Title: Xenopus tropicalis fbp1 – fructose-bisphosphatase [Q6P8F7]

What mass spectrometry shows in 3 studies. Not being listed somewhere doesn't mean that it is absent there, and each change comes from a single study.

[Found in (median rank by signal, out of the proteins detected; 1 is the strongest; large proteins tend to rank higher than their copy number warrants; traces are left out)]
embryo  #480 of 1900 (1 study)
back skin  #570 of 2100 (1 study)
toe tip  #660 of 2300 (1 study)
toe tip with claw  #960 of 2100 (1 study)

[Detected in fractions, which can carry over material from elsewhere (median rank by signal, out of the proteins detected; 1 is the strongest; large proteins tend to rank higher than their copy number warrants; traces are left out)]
skin, stratum corneum  #300 of 1200 (1 study)

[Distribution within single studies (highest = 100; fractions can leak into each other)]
back skin 100, toe tip 74, toe tip with claw 40

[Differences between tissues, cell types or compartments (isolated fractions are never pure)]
Xenopus tropicalis | clawed inner toe tips vs back skin | 2.4× lower (n=3)